## Danio rerio rbfox2 (RNA binding protein fox-1 homolog)

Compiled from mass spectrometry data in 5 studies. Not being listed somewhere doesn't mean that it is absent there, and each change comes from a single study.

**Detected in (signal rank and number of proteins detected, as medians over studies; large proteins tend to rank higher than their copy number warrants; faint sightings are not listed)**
- PAC2 cells  no. 1600 of 6400 (1 study)
- embryo  no. 3200 of 7700 (1 study)
- larva  no. 3300 of 6000 (1 study)
- larval trunk  no. 3700 of 5700 (1 study)
- liver  no. 3600 of 5200 (1 study)